== Acetoin ==

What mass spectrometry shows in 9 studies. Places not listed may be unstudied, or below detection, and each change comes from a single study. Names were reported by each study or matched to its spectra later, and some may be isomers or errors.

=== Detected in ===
larva (Danio rerio): 1 study
urine (Homo sapiens): 1 study
HOG cells (Homo sapiens): 1 study
multiple myeloma cells (Homo sapiens): 1 study
liver (Mus musculus): 1 study
blood serum (Mus musculus): 1 study
extensor digitorum longus muscle (Mus musculus): 1 study
soleus muscle (Mus musculus): 1 study
lung tumor-derived cell lines (Mus musculus): 1 study
T cells (Mus musculus): 1 study

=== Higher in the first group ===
Cox10 knockout vs Cox10 floxed control [liver of adult mice with AAV-mediated hepatocyte Cox10 deletion or floxed controls]: 5.5-fold (n=5)